Large ribosomal subunit protein mL53 (MRPL44) in Saccharomyces cerevisiae

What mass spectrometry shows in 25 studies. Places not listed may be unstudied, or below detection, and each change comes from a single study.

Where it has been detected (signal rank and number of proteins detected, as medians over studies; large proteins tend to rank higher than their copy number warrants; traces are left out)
* cultured cells | rank 2100 of 3900 (15 studies, middle half 1700 to 2600)

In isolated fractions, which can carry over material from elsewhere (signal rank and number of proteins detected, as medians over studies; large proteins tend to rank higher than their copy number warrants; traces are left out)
* cultured cells, mitochondria | rank 290 of 2600 (5 studies, 200 to 920)
* cultured cells, nucleus | rank 890 of 3300 (1 study)

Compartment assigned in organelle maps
* mitochondrion | yeast cells

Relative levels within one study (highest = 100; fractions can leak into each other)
* fractions of cultured cells: 3,000 g pellet 100, 1,000 g pellet 93, 6,000 g pellet 23

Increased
* oleate vs glucose as carbon source [whole cells of Saccharomyces cerevisiae strain BY4741]: 2-fold (n=4)

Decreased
* 2 h recovery vs YPE growth, wild type [Saccharomyces cerevisiae cells]: 1.6-fold (n=3)
* 10 h vs 0 h in sporulation medium [diploid SK1 budding yeast cells]: 1.9-fold (n=3)

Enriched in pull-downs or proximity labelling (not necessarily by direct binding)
* FLAG-tagged Jlp2 pull-down vs HA-tagged Jlp2 control [anti-FLAG pull-downs from Saccharomyces cerevisiae cells]: 28-fold (n=4)